# SPAC1B3.06c – Uncharacterized methyltransferase C1B3.06c, Schizosaccharomyces pombe [O13871]

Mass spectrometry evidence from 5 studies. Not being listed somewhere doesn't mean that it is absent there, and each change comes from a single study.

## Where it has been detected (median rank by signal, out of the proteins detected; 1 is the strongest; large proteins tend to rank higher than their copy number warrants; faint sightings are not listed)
cultured cells	rank 1400 of 2400 (3 studies, 910 to 1500)

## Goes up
thiamine (4 h, slp1 repression) vs 0 h — fission yeast p41-nmt1:slp1 cells grown in EMM — 2.1-fold (n=4)
thiamine (5 h, slp1 repression) vs 0 h — fission yeast p41-nmt1:slp1 cells grown in EMM — 1.9-fold (n=4)
thiamine (6 h, slp1 repression) vs 0 h — fission yeast p41-nmt1:slp1 cells grown in EMM — 2.1-fold (n=4)
phosphate-free medium for 4 h vs before starvation — Schizosaccharomyces pombe whole-cell lysates — 1.3-fold
phosphate-free medium for 8 h vs before starvation — Schizosaccharomyces pombe whole-cell lysates — 1.8-fold
phosphate-free medium for 12 h vs before starvation — Schizosaccharomyces pombe whole-cell lysates — 2.1-fold
phosphate-free medium for 24 h vs before starvation — Schizosaccharomyces pombe whole-cell lysates — 2.8-fold
phosphate starvation for 12 h vs phosphate-replete medium — culture medium of Schizosaccharomyces pombe cells grown in defined synthetic medium for 12 h — 3.6-fold (n=3)